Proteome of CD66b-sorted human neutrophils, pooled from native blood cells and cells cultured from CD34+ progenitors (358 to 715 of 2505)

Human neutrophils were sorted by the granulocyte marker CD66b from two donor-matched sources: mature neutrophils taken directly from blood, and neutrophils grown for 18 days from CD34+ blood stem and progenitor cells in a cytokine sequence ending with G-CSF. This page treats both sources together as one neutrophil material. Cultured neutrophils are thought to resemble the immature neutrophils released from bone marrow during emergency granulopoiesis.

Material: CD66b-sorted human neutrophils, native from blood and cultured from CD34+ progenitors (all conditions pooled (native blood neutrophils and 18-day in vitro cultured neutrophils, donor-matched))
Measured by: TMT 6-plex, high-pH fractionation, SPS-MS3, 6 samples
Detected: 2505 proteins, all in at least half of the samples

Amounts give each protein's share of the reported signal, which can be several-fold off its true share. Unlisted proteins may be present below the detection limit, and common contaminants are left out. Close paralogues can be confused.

VAMP8 – Vesicle-associated membrane protein 8 | 0.058%
DNAJC3 – DnaJ homolog subfamily C member 3 | 0.058%
HEL-S-69 – Epididymis secretory protein Li 69 | 0.058%
A8K3H8 – cDNA FLJ77680, highly similar to Homo sapiens protein phosphatase 2 (formerly 2A), regulatory subunit A (PR 65), alpha isoform (PPP2R1A), mRNA | 0.057%
GOLGA2 – Golgin subfamily A member 2 | 0.057%
YWHAQ – 14-3-3 protein theta | 0.057%
A8K7Q1 – cDNA FLJ77770, highly similar to Homo sapiens nucleobindin 1 (NUCB1), mRNA | 0.057%
CST7 – Cystatin-F | 0.057%
FLOT1 – Flotillin-1 | 0.056%
HNRNPU – Heterogeneous nuclear ribonucleoprotein U | 0.056%
RHOA – Epididymis secretory sperm binding protein | 0.056%
H2AFJ – Histone H2A | 0.056%
PPA2 – Inorganic pyrophosphatase 2, mitochondrial | 0.056%
RPL22 – Large ribosomal subunit protein eL22 | 0.056%
EEA1 – Early endosome antigen 1 | 0.055%
FABP5 – Fatty acid-binding protein 5 | 0.055%
B2RDK6 – cDNA, FLJ96656, highly similar to Homo sapiens SPFH domain family, member 1 (SPFH1), mRNA | 0.055%
CSTB – CSTB protein | 0.055%
PDAP1 – 28 kDa heat- and acid-stable phosphoprotein | 0.055%
hCG_1989366 – HCG1989366, isoform CRA_a | 0.054%
C14orf166 – RNA transcription, translation and transport factor protein | 0.054%
PFDN5 – Prefoldin subunit 5 | 0.054%
A0A384MTY2 – Epididymis secretory sperm binding protein | 0.054%
A0A384MTM1 – Epididymis secretory sperm binding protein | 0.054%
Q59H77 – T-complex protein 1 subunit gamma | 0.054%
EIF2S2 – Eukaryotic translation initiation factor 2, subunit 2 beta, 38kDa | 0.054%
HPCAL1 – HPCAL1 protein | 0.053%
SRPRB – Signal recognition particle receptor subunit beta | 0.053%
LDHA – L-lactate dehydrogenase A chain | 0.053%
PRDX3 – Thioredoxin-dependent peroxide reductase, mitochondrial | 0.053%
MACROH2A1 – Core histone macro-H2A.1 | 0.053%
AP2B1 – AP complex subunit beta | 0.053%
SOD2 – Superoxide dismutase [Mn], mitochondrial | 0.053%
STX7 – Syntaxin-7 | 0.052%
GOLGA4 – Golgin subfamily A member 4 | 0.052%
PFDN6 – Prefoldin subunit 6 | 0.052%
TGOLN2 – Trans-Golgi network integral membrane protein 2 | 0.052%
F8W031 – DUF3456 domain-containing protein | 0.052%
A8K9E4 – cDNA FLJ76459, highly similar to Homo sapiens matrix metallopeptidase 8 (neutrophil collagenase) (MMP8), mRNA | 0.052%
LILRB2 – Leukocyte immunoglobulin-like receptor subfamily B member 2 | 0.052%
HEXB – Beta-hexosaminidase subunit beta | 0.052%
GATAD2B – Transcriptional repressor p66-beta | 0.052%
SMARCC2 – SWI/SNF complex subunit SMARCC2 | 0.051%
CEBPE – CCAAT/enhancer-binding protein epsilon | 0.051%
PPP1R21 – Protein phosphatase 1 regulatory subunit 21 | 0.051%
B2R4A2 – Cytochrome b-c1 complex subunit 7 | 0.051%
SH3BP1 – SH3 domain-binding protein 1 | 0.051%
MDH1 – Malate dehydrogenase, cytoplasmic | 0.051%
CHTOP – Chromatin target of PRMT1 protein | 0.051%
RNASEH2B – Ribonuclease H2 subunit B | 0.051%
PPT1 – Palmitoyl-protein thioesterase 1 | 0.051%
EEF1B2 – Eukaryotic translation elongation factor 1 beta 2, isoform CRA_a | 0.051%
RANBP1 – Ran-specific GTPase-activating protein | 0.051%
CHMP1B – Charged multivesicular body protein 1b | 0.051%
PDCD5 – Programmed cell death protein 5 | 0.051%
RPL13A – 60S ribosomal protein L13a | 0.05%
TXNDC12 – Thioredoxin domain-containing protein 12 | 0.05%
SNX5 – SNX5 protein | 0.05%
RPL10 – Large ribosomal subunit protein uL16 | 0.05%
A8K245 – cDNA FLJ75441, highly similar to Homo sapiens vaccinia related kinase 1 (VRK1), mRNA | 0.05%
GM2A – Ganglioside GM2 activator | 0.05%
PSMA3 – Proteasome subunit alpha type-3 | 0.05%
RPRD1B – Regulation of nuclear pre-mRNA domain-containing protein 1B | 0.05%
ARHGAP45 – ARHGAP45 | 0.05%
B2RC45 – cDNA, FLJ95846, highly similar to Homo sapiens serpin peptidase inhibitor, clade B (ovalbumin), member 10 (SERPINB10), mRNA | 0.05%
ADGRG3 – Adhesion G protein-coupled receptor G3 | 0.05%
RFC4 – Replication factor C subunit 4 | 0.05%
COX5A – Cytochrome c oxidase subunit 5A, mitochondrial | 0.049%
PLBD1 – Phospholipase B-like 1 | 0.049%
KHDRBS1 – KH domain-containing, RNA-binding, signal transduction-associated protein 1 | 0.049%
PDCD10 – Programmed cell death protein 10 | 0.049%
BANF1 – Barrier to autointegration factor 1, isoform CRA_a | 0.049%
DYNC1LI1 – Cytoplasmic dynein 1 light intermediate chain 1 | 0.049%
ABI1 – Abl interactor 1 | 0.048%
CBX3 – Chromobox homolog 3 (HP1 gamma homolog, Drosophila) | 0.048%
HEBP2 – HEBP2 protein | 0.048%
CR1 – Complement receptor type 1 | 0.048%
EIF4G1 – Eukaryotic translation initiation factor 4 gamma 1 | 0.048%
B7Z5W1 – cDNA FLJ54854, highly similar to Junctional adhesion molecule A | 0.048%
RPS5 – 40S ribosomal protein S5 | 0.048%
BICD2 – Protein bicaudal D homolog 2 | 0.047%
STIM1 – STIM1L | 0.047%
SKAP2 – Src kinase-associated phosphoprotein 2 | 0.047%
B2R9S4 – cDNA, FLJ94534, highly similar to Homo sapiens capping protein (actin filament), gelsolin-like(CAPG), mRNA | 0.047%
POLDIP3 – Polymerase delta-interacting protein 3 | 0.047%
RPL12 – Large ribosomal subunit protein uL11 | 0.047%
A6XND5 – Ribonuclease T2 | 0.047%
TIMP2 – Metalloproteinase inhibitor 2 | 0.047%
CD63 – CD63 antigen | 0.047%
CCT8 – T-complex protein 1 subunit theta | 0.047%
APEX1 – DNA-(apurinic or apyrimidinic site) lyase | 0.047%
MTDH – Metadherin, isoform CRA_a | 0.047%
EWSR1 – RNA-binding protein EWS | 0.047%
CYBB – NADPH oxidase 2 | 0.047%
JPT1 – Jupiter microtubule associated homolog 1 | 0.046%
WASF2 – Actin-binding protein WASF2 | 0.046%
DCTN3 – Dynactin subunit 3 | 0.046%
VPS28 – Vacuolar protein sorting-associated protein 28 homolog | 0.046%
FNBP1 – Formin-binding protein 1 | 0.046%
SERBP1 – SERPINE1 mRNA binding protein 1, isoform CRA_d | 0.046%
RAC2 – Ras-related C3 botulinum toxin substrate 2 (Rho family, small GTP binding protein Rac2), isoform CRA_a | 0.046%
CPD – Carboxypeptidase D | 0.046%
MRPL12 – Large ribosomal subunit protein bL12m | 0.046%
PAK2 – Serine/threonine-protein kinase PAK 2 | 0.046%
CAB39 – Calcium-binding protein 39 | 0.046%
SIGLEC5 – Sialic acid-binding Ig-like lectin 5 | 0.046%
RPL34 – Large ribosomal subunit protein eL34 | 0.045%
RPL13 – Large ribosomal subunit protein eL13 | 0.045%
CLTA – Clathrin light chain A | 0.045%
PDS5A – Sister chromatid cohesion protein PDS5 homolog A | 0.045%
AZU1 – Azurocidin | 0.045%
LAMTOR1 – Ragulator complex protein LAMTOR1 | 0.045%
NUCKS1 – Nuclear ubiquitous casein and cyclin-dependent kinase substrate 1 | 0.044%
API5 – Apoptosis inhibitor 5 | 0.044%
VPS4B – Vacuolar protein sorting 4B (Yeast), isoform CRA_a | 0.044%
FCER1G – High affinity immunoglobulin epsilon receptor subunit gamma | 0.044%
GPX4 – Glutathione peroxidase | 0.044%
CLTB – Clathrin light chain | 0.044%
PSMA1 – Proteasome subunit alpha type-1 | 0.044%
CD55 – Complement decay-accelerating factor | 0.044%
TUBA1C – Tubulin alpha chain | 0.044%
RPS11 – Small ribosomal subunit protein uS17 | 0.044%
ALPL – Alkaline phosphatase, tissue-nonspecific isozyme | 0.044%
GIT2 – ARF GTPase-activating protein GIT2 | 0.044%
DDX6 – Probable ATP-dependent RNA helicase DDX6 | 0.044%
Q59E90 – Alpha-mannosidase | 0.043%
PCLAF – PCNA-associated factor | 0.043%
PFDN1 – Prefoldin subunit 1 | 0.043%
SEC22B – Vesicle-trafficking protein SEC22b | 0.043%
A0A384NPU5 – Epididymis secretory sperm binding protein | 0.043%
IKBIP – Inhibitor of nuclear factor kappa-B kinase-interacting protein | 0.043%
RPS4X – 40S ribosomal protein S4 | 0.043%
SLC3A2 – Amino acid transporter heavy chain SLC3A2 | 0.043%
B4DH02 – cDNA FLJ50510, highly similar to Heat shock 70 kDa protein 4 | 0.043%
ATP5F1A – ATP synthase F(1) complex subunit alpha, mitochondrial | 0.043%
PTPRJ – Receptor-type tyrosine-protein phosphatase eta | 0.043%
VAPA – Vesicle-associated membrane protein-associated protein A | 0.043%
RPS7 – Small ribosomal subunit protein eS7 | 0.042%
PACSIN2 – Protein kinase C and casein kinase substrate in neurons protein 2 | 0.042%
A0A1U9X972 – PRRC2A | 0.042%
RPS9 – Small ribosomal subunit protein uS4 | 0.042%
CLEC5A – C-type lectin domain family 5 member A | 0.042%
THYN1 – Thymocyte nuclear protein 1, isoform CRA_a | 0.042%
EXOC5 – Exocyst complex component 5 | 0.042%
TCEA1 – Transcription elongation factor A protein 1 | 0.042%
HEL-S-71 – Epididymis secretory protein Li 71 | 0.042%
MTPN – Myotrophin | 0.042%
PLEC – Plectin | 0.042%
VAMP3 – Vesicle-associated membrane protein 3 | 0.042%
FCAR – FCAR | 0.042%
B3KT93 – Polyadenylate-binding protein | 0.042%
TRIP11 – Thyroid receptor-interacting protein 11 | 0.041%
A0A223PQH6 – Host cell factor 1 | 0.041%
PTPA – Serine/threonine-protein phosphatase 2A activator | 0.041%
CSE1L – Exportin-2 | 0.041%
NOLC1 – Nucleolar and coiled-body phosphoprotein 1 | 0.041%
RCOR1 – REST corepressor 1 | 0.041%
CLEC12A – C-type lectin domain family 12 member A | 0.04%
USP15 – Ubiquitin carboxyl-terminal hydrolase 15 | 0.04%
TMEM30A – Cell cycle control protein 50A | 0.04%
CCDC93 – Coiled-coil domain-containing protein 93 | 0.04%
PYCARD – Apoptosis-associated speck-like protein containing a CARD | 0.04%
A8K566 – cDNA FLJ78246, highly similar to Homo sapiens splicing factor 3a, subunit 3, 60kDa (SF3A3), mRNA | 0.04%
YARS – Tyrosine--tRNA ligase | 0.04%
UBE2L3 – Ubiquitin-conjugating enzyme E2L 3, isoform CRA_a | 0.04%
MUCL1 – Mucin-like protein 1 | 0.04%
SNF8 – Vacuolar-sorting protein SNF8 | 0.04%
RABEP1 – Rab GTPase-binding effector protein 1 | 0.04%
GNAI2 – Guanine nucleotide-binding protein G(i) subunit alpha-2 | 0.04%
SRI – Sorcin | 0.04%
SNAP23 – Synaptosomal-associated protein | 0.04%
PYM1 – Partner of Y14 and mago | 0.039%
A8K5S3 – IST1 homolog | 0.039%
FUS – RNA-binding protein FUS | 0.039%
ACAP2 – Arf-GAP with coiled-coil, ANK repeat and PH domain-containing protein 2 | 0.039%
NUDC – Nuclear migration protein nudC | 0.039%
DNAJC8 – DnaJ homolog subfamily C member 8 | 0.039%
ARSB – Arylsulfatase B, isoform CRA_a | 0.039%
HSPH1 – Heat shock 105kDa/110kDa protein 1, isoform CRA_c | 0.039%
CS – Citrate synthase | 0.039%
CAT – Catalase | 0.039%
EIF2B1 – Translation initiation factor eIF2B subunit alpha | 0.039%
HEL-S-43 – Protein S100 | 0.039%
RBM14 – RNA binding motif protein 14 isoform 1 | 0.039%
NACA – Nascent polypeptide-associated complex subunit alpha, muscle-specific form | 0.038%
ARID1A – AT-rich interactive domain-containing protein 1A | 0.038%
CLASP1 – CLIP-associating protein 1 | 0.038%
ATP5ME – ATP synthase F(0) complex subunit e, mitochondrial | 0.038%
USO1 – General vesicular transport factor p115 | 0.038%
DENR – Density-regulated protein | 0.038%
CETN2 – Centrin-2 | 0.038%
CARD16 – Caspase recruitment domain-containing protein 16 | 0.038%
RPL28 – Large ribosomal subunit protein eL28 | 0.038%
DKFZp686C1054 – THUMP domain-containing protein 1 | 0.038%
A8K4Z4 – 60S acidic ribosomal protein P0 | 0.038%
ERO1A – ERO1-like protein alpha | 0.037%
ERH – Enhancer of rudimentary homolog | 0.037%
CNDP2 – Cytosolic non-specific dipeptidase | 0.037%
SORL1 – Sortilin-related receptor, L(DLR class) A repeats-containing, isoform CRA_b | 0.037%
TXNDC5 – Thioredoxin domain-containing protein 5 | 0.037%
ECHS1 – Enoyl Coenzyme A hydratase, short chain, 1, mitochondrial | 0.037%
YWHAG – 14-3-3 protein gamma | 0.037%
RAB11FIP1 – Rab11 family-interacting protein 1 | 0.037%
FYB – FYN binding protein (FYB-120/130), isoform CRA_b | 0.037%
VDAC2 – Voltage-dependent anion channel 2, isoform CRA_a | 0.037%
PRPF6 – Pre-mRNA-processing factor 6 | 0.037%
B4E1U9 – cDNA FLJ54776, highly similar to Cell division control protein 42 homolog | 0.037%
DCTN1 – Dynactin subunit 1 | 0.037%
SET – Protein SET | 0.037%
CTSC – Dipeptidyl peptidase 1 | 0.036%
AIP – Peptidylprolyl isomerase | 0.036%
TCOF1 – Treacle protein | 0.036%
CHMP1A – Charged multivesicular body protein 1a | 0.036%
MRPS31 – Small ribosomal subunit protein mS31 | 0.036%
TPT1 – Translationally-controlled tumor protein | 0.036%
B4DKQ5 – cDNA FLJ54710, highly similar to Target of Myb protein 1 | 0.036%
DSP – Desmoplakin | 0.036%
PTMA – Prothymosin alpha | 0.036%
PRG1 – Proteoglycan 1, secretory granule, isoform CRA_a | 0.036%
PSMD12 – 26S proteasome non-ATPase regulatory subunit 12 | 0.036%
CCDC6 – Coiled-coil domain containing 6, isoform CRA_a | 0.036%
ARPC4 – Actin-related protein 2/3 complex subunit 4 | 0.036%
CDKN2AIP – CDKN2A-interacting protein | 0.036%
CANX – Calnexin | 0.035%
FAM136A – Protein FAM136A | 0.035%
SNRPB – Small nuclear ribonucleoprotein-associated protein | 0.035%
A0A384MDL3 – Epididymis secretory sperm binding protein | 0.035%
OLR1 – Oxidised low density lipoprotein (Lectin-like) receptor 1, isoform CRA_a | 0.035%
A0A087WV05 – c-Myc-binding protein | 0.035%
PPP1R2 – Protein phosphatase inhibitor 2 | 0.035%
B2RAN1 – UTP--glucose-1-phosphate uridylyltransferase | 0.035%
hCG_2010666 – HCG2010666, isoform CRA_a | 0.035%
ARHGAP9 – Rho GTPase activating protein 9, isoform CRA_a | 0.035%
B4DZF2 – cDNA FLJ59571, highly similar to Eukaryotic translation initiation factor 4gamma 2 | 0.035%
PIN4 – Peptidyl-prolyl cis-trans isomerase NIMA-interacting 4 | 0.035%
ADGRE5 – Adhesion G protein-coupled receptor E5 | 0.035%
AK3 – GTP:AMP phosphotransferase AK3, mitochondrial | 0.035%
KCNAB2 – Voltage-gated potassium channel subunit beta-2 | 0.034%
B2R4C1 – cDNA, FLJ92036, highly similar to Homo sapiens ribosomal protein L31 (RPL31), mRNA | 0.034%
SNX3 – Sorting nexin-3 | 0.034%
NONO – Non-POU domain containing octamer-binding isoform 1 | 0.034%
EXOC7 – Exocyst complex component 7 | 0.034%
TACC1 – Transforming acidic coiled-coil-containing protein 1 | 0.034%
A0A384NKS6 – Clusterin | 0.034%
LDHB – L-lactate dehydrogenase | 0.034%
GSN – Gelsolin | 0.034%
A8K0T9 – F-actin-capping protein subunit alpha | 0.034%
ITGB1 – Integrin beta-1 | 0.034%
A8K3S1 – Glucosamine-6-phosphate isomerase | 0.034%
POLE3 – DNA polymerase epsilon subunit 3 | 0.034%
SNRPB2 – U2 small nuclear ribonucleoprotein B'' | 0.034%
BAG6 – Large proline-rich protein BAG6 | 0.033%
EEF2 – Elongation factor 2 | 0.033%
PSMA4 – Proteasome subunit alpha type-4 | 0.033%
ATP6V1G1 – V-type proton ATPase subunit G | 0.033%
A8K9T3 – cDNA FLJ76467, highly similar to Homo sapiens acyl-CoA synthetase long-chain family member 1 (ACSL1), mRNA | 0.033%
SF3B2 – Splicing factor 3B subunit 2 | 0.033%
PGM1 – Phosphoglucomutase-1 | 0.033%
SMARCE1 – SWI/SNF-related matrix-associated actin-dependent regulator of chromatin subfamily E member 1 | 0.033%
TCP1 – T-complex protein 1 subunit alpha | 0.033%
ATP5MG – ATP synthase F(0) complex subunit g, mitochondrial | 0.033%
FUNDC2 – FUN14 domain-containing protein 2 | 0.033%
RPS28 – Small ribosomal subunit protein eS28 | 0.033%
A8K4K4 – cDNA FLJ78027, highly similar to Homo sapiens mitogen-activated protein kinase-activated protein kinase 3, mRNA | 0.032%
NOP56 – Nucleolar protein 56 | 0.032%
Q5U000 – Cathepsin Z | 0.032%
NDUFA7 – NDUFA7 protein | 0.032%
HADHA – Trifunctional enzyme subunit alpha, mitochondrial | 0.032%
SPG20 – Spastic paraplegia 20 isoform 1 | 0.032%
LILRB3 – Leukocyte immunoglobulin-like receptor subfamily B member 3 | 0.032%
DNAJC19 – DnaJ-like protein subfamily C member 19 isoform 1 | 0.032%
FGD3 – FGD3 | 0.032%
HBB – Hemoglobin subunit beta | 0.032%
ATOX1 – Copper transport protein ATOX1 | 0.032%
PTPN12 – Tyrosine-protein phosphatase non-receptor type 12 | 0.032%
CARHSP1 – Calcium-regulated heat-stable protein 1 | 0.032%
ABRACL – Costars family protein ABRACL | 0.032%
FLOT2 – Flotillin | 0.031%
RASSF2 – Ras association domain-containing protein 2 | 0.031%
LRMP – Lymphoid-restricted membrane protein | 0.031%
DCUN1D1 – DCN1-like protein 1 | 0.031%
CLIC4 – Chloride intracellular channel protein | 0.031%
DRG1 – Developmentally-regulated GTP-binding protein 1 | 0.031%
HNRPD – Heterogeneous nuclear ribonucleoprotein D (AU-rich element RNA binding protein 1, 37kDa), isoform CRA_d | 0.031%
WASH2P – WAS protein family homolog 2 | 0.031%
CEP290 – Centrosomal protein of 290 kDa | 0.031%
M6PR – Cation-dependent mannose-6-phosphate receptor | 0.031%
LETM1 – Mitochondrial proton/calcium exchanger protein | 0.031%
CHMP2B – Chromatin modifying protein 2B | 0.031%
RAB44 – Ras-related protein Rab-44 | 0.031%
CD48 – CD48 antigen | 0.031%
CDCA1 – Cell division cycle associated 1, isoform CRA_a | 0.031%
GOLM2 – Protein GOLM2 | 0.031%
HMGA1 – High mobility group AT-hook 1, isoform CRA_b | 0.031%
RFC3 – Replication factor C (Activator 1) 3, 38kDa, isoform CRA_a | 0.031%
RPS20 – Small ribosomal subunit protein uS10 | 0.031%
PEX19 – Peroxisomal biogenesis factor 19 isoform 1 | 0.031%
RAP1A – Ras-related protein Rap-1A | 0.031%
MACF1 – Microtubule-actin cross-linking factor 1, isoforms 1/2/3/5 | 0.031%
PRRC1 – Protein PRRC1 | 0.031%
CORO7-PAM16 – Coronin | 0.031%
EMB – Embigin | 0.031%
ICAM1 – Intercellular adhesion molecule 1 | 0.031%
RPS21 – Small ribosomal subunit protein eS21 | 0.031%
HOOK3 – Protein Hook homolog 3 | 0.03%
B4DPP6 – cDNA FLJ54371, highly similar to Serum albumin | 0.03%
PPP2R5A – Serine/threonine-protein phosphatase 2A 56 kDa regulatory subunit alpha isoform | 0.03%
hCG_1991559 – HCG1991559, isoform CRA_f | 0.03%
RPL14 – Large ribosomal subunit protein eL14 | 0.03%
RNF40 – E3 ubiquitin protein ligase | 0.03%
RPL17-C18orf32 – Protein RPL17-C18orf32 | 0.03%
B4DFR2 – cDNA FLJ59194, moderately similar to Dynein light chain 2A, cytoplasmic | 0.03%
GCC2 – GRIP and coiled-coil domain-containing protein 2 | 0.03%
B7Z3K9 – Fructose-bisphosphate aldolase | 0.03%
HEL-S-47e – Epididymis secretory sperm binding protein Li 47e | 0.03%
A0A140VJP2 – Methionine adenosyltransferase 2 subunit beta | 0.03%
ARHGEF2 – Rho guanine nucleotide exchange factor 2 | 0.03%
ACP2 – Lysosomal acid phosphatase | 0.03%
PABPN1 – Polyadenylate-binding protein 2 | 0.03%
A8K335 – Folate gamma-glutamyl hydrolase | 0.03%
RABGAP1L – Rab GTPase-activating protein 1-like | 0.03%
MIX23 – Protein MIX23 | 0.03%
Q96KB3 – cDNA FLJ14389 fis, clone HEMBA1002876 | 0.03%
CHTF8 – Alternative protein CHTF8 | 0.03%
RAB11B – Ras-related protein Rab-11B | 0.03%
SYNE1 – Nesprin-1 | 0.03%
TPM1 – Tropomyosin 1 (Alpha), isoform CRA_m | 0.029%
ZNF830 – Zinc finger protein 830 | 0.029%
EXOC1 – Exocyst complex component 1, isoform CRA_b | 0.029%
HINT1 – Epididymis secretory sperm binding protein | 0.029%
ATP5F1C – ATP synthase F(1) complex subunit gamma, mitochondrial | 0.029%
IKBKG – NF-kappa-B essential modulator | 0.029%
TSN – Translin | 0.029%
KLC1 – Kinesin light chain 1 | 0.029%
SDHB – Succinate dehydrogenase [ubiquinone] iron-sulfur subunit, mitochondrial | 0.029%
E5KN59 – Peptidyl-prolyl cis-trans isomerase D | 0.029%
IFI30 – Interferon, gamma-inducible protein 30, isoform CRA_b | 0.029%
MAPRE2 – Microtubule-associated protein RP/EB family member 2 | 0.029%
IGBP1 – Immunoglobulin-binding protein 1 | 0.029%
BCLAF1 – Bcl-2-associated transcription factor 1 | 0.029%
RMDN1 – Regulator of microtubule dynamics protein 1 | 0.029%
B3KWQ9 – cDNA FLJ43613 fis, clone SPLEN2015679, highly similar to TRAF3-interacting JNK-activating modulator | 0.028%
MBNL1 – Muscleblind-like protein 1 | 0.028%
GTF2F1 – General transcription factor IIF subunit 1 | 0.028%
APOOL – MICOS complex subunit | 0.028%
APBB1IP – Amyloid beta A4 precursor protein-binding family B member 1-interacting protein | 0.028%
CHMP5 – Charged multivesicular body protein 5 | 0.028%
STK26 – Serine/threonine-protein kinase 26 | 0.028%
GLA – Alpha-galactosidase | 0.028%
H2BC12 – Histone H2B type 1-K | 0.028%
BRK1 – Protein BRICK1 | 0.028%
A8K2H4 – Cathepsin B | 0.028%
GOLGB1 – Golgin subfamily B member 1 | 0.028%
TESC – Calcineurin B homologous protein 3 | 0.027%
PSMD8 – 26S proteasome non-ATPase regulatory subunit 8 | 0.027%
SKP1 – S-phase kinase-associated protein 1 | 0.027%
H2AC21 – Histone H2A type 2-B | 0.027%
SMAP – Small acidic protein | 0.027%